Plasmodium falciparum PF3D7_1113300 UDP-galactose transporter, putative

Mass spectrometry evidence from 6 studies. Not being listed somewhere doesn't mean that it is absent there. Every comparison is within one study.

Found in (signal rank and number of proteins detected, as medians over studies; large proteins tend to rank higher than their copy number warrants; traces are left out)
  gametocytes; #640 of 4300 (1 study)
  cultured cells; #1100 of 3800 (2 studies, 820 to 1300)
  cultured cells (Plasmodium falciparum with Homo sapiens); #1400 of 2500 (1 study)
  asexual blood stage (Plasmodium falciparum with Homo sapiens); #3100 of 5900 (1 study)

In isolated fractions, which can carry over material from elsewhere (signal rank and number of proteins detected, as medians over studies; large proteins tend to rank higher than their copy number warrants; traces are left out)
  gametocytes, 25-35% sucrose fraction; #290 of 1600 (1 study)
  gametocytes, 35-45% sucrose fraction; #310 of 1700 (1 study)
  gametocytes, 45-60% sucrose fraction; #370 of 1700 (1 study)

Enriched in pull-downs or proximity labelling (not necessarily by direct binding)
  PfSAMS-GFP-BirA pull-down vs wild-type NF54 control pull-down [streptavidin pull-downs from schizont-stage Plasmodium falciparum NF54 parasites cultured in human erythrocytes]: quantified only in PfSAMS BioID (n=3)